## PM24, SMP domain-containing protein, Glycine max

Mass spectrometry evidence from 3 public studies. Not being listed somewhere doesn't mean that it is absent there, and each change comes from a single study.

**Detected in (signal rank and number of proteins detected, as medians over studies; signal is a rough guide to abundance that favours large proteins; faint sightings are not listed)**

- alternative protein food; no. 57 of 4300 (1 study)
- seed; no. 55 of 3500 (1 study)

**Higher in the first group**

- flooding (2 days) vs non-flooded, in wild type, in roots including hypocotyl of 4-day-old soybean seedlings, cultivar Enrei: 7.4-fold (n=3)
- flooding (2 days) vs non-flooded, in mutant line, in roots including hypocotyl of 4-day-old soybean seedlings, flooding-tolerant mutant line: 3.5-fold (n=3)